Neurospora crassa Large ribosomal subunit protein eL15 (rpl-15) [Q8X034]

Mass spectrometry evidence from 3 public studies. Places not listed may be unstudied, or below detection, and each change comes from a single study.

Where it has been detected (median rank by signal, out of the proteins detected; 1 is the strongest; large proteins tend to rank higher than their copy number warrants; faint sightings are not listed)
  cultured cells	rank 250 of 3200 (2 studies, 140 to 360)
  mycelium	rank 650 of 3600 (1 study)
  conidia	rank 1400 of 3600 (1 study)